Saccharomyces cerevisiae PHB2 Prohibitin-2

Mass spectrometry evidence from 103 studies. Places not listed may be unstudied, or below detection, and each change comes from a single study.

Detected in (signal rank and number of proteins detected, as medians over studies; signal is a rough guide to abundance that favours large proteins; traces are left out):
meiotic cells [no. 600 of 2600 (1 study)]
cultured cells [no. 680 of 3000 (86 studies, middle half 520 to 860)]
colonies [no. 850 of 2500 (1 study)]

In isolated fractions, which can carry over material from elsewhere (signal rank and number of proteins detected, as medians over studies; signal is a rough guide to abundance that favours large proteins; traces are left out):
cultured cells, mitochondria [no. 110 of 2600 (7 studies, 58 to 160)]
cultured cells, carbonate-washed membranes [no. 140 of 2900 (1 study)]
cultured cells, vacuolar membrane [no. 160 of 2600 (1 study)]
cultured cells, nucleus [no. 240 of 3300 (1 study)]
cultured cells, 3,000 g pellet [no. 320 of 3900 (1 study)]
cultured cells, ER membranes, Elo3 immunoisolation [no. 240 of 2100 (1 study)]
cultured cells, 1,000 g pellet [no. 360 of 3900 (1 study)]
cultured cells, crude membranes [no. 500 of 3500 (1 study)]
cultured cells, ER membranes, Rtn1 immunoisolation [no. 450 of 1600 (1 study)]
cultured cells, vacuoles [no. 540 of 2100 (1 study)]
cultured cells, insoluble fraction [no. 680 of 3000 (2 studies, 630 to 730)]
cultured cells, ribosomes [no. 550 of 1900 (1 study)]
cultured cells, 6,000 g pellet [no. 910 of 4000 (1 study)]
cultured cells, chromatin [no. 970 of 4300 (2 studies, 660 to 1300)]

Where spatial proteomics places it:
mitochondrion [yeast cells]

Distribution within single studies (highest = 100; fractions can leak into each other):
fractions of cultured cells: carbonate-washed membranes 100, ER membranes, Rtn1 immunoisolation 64, crude membranes 39, whole 25

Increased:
Saccharomyces cerevisiae chemostat cultures at dilution rate 0.2 per hour; nitrogen limitation (C/N 50) vs carbon limitation: 1.4-fold (n=2)
Saccharomyces cerevisiae cells; ethanol vs glucose as carbon source, wild type: 1.9-fold (n=4)

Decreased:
soluble fraction of Saccharomyces cerevisiae cultures; 46 °C for 30 min vs 25 °C: 4.3-fold (n=3)
Saccharomyces cerevisiae cells grown in synthetic complete glucose medium; ups1Δ vs wild type: 1.8-fold (n=4)
Saccharomyces cerevisiae cells; 2 h recovery vs YPE growth, wild type: 1.5-fold (n=3)
clarified lysate of Saccharomyces cerevisiae BY4742 cells from log-phase culture; desiccated and rehydrated soluble fraction vs total lysate: 7.7-fold (n=3)
mitochondria isolated from Saccharomyces cerevisiae YPH499 cells; 37 °C vs 23 °C in wild type: 1.8-fold (n=4)

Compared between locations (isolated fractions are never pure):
high-speed sedimentation fractions of cross-linked lysate of Saccharomyces cerevisiae cells expressing Myc-tagged Tpk3; pellet vs supernatant fraction, unstressed: 2.3-fold higher (n=3)
Saccharomyces cerevisiae cells expressing Elo3 bait grown in SCD complete medium; Elo3-isolated ER membranes vs whole cell lysate: 4.1-fold higher (n=3)
Saccharomyces cerevisiae cells expressing Rtn1 bait grown in SCD complete medium; Rtn1-isolated ER membranes vs whole cell lysate: 3.9-fold higher (n=3)

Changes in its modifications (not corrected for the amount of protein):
S284 phosphorylation (P50085): Saccharomyces cerevisiae wild-type cells grown in synthetic dextrose complete medium; nitrogen starvation vs exponential growth, wild type: 3.4-fold lower (n=6)
S4 phosphorylation (P50085): Saccharomyces cerevisiae wild-type cells grown in synthetic dextrose complete medium; nitrogen starvation vs exponential growth, wild type: 2.2-fold lower (n=6)